== SLC45A1 – Proton-associated sugar transporter A, Homo sapiens [Q9Y2W3] ==

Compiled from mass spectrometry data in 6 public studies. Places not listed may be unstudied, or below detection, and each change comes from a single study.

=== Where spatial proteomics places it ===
  lysosome | iNeurons

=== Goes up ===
  Inflachromene (5 days) vs untreated — proliferative early-passage human IMR90 lung fibroblasts — quantified only in Inflachromene (n=3)
  differentiation for 10 days vs undifferentiated, wild type — human SH-SY5Y neuroblastoma cells — 2.6x (n=3)

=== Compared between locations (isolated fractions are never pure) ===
  late vs early endosomes, infected without amphotericin B — Homo sapiens A549 cells — 4x higher (n=3)

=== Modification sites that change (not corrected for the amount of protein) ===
  S439 phosphorylation (Q9Y2W3): copanlisib (24 h) vs vehicle control (24 h) — human pancreatic ductal adenocarcinoma cells — 2.2x lower (n=3)
  S499 phosphorylation (Q9Y2W3): MRTX1257 (24 h) vs DMSO — human MIA PaCa-2 pancreatic cancer cells — 1.4x higher (n=4)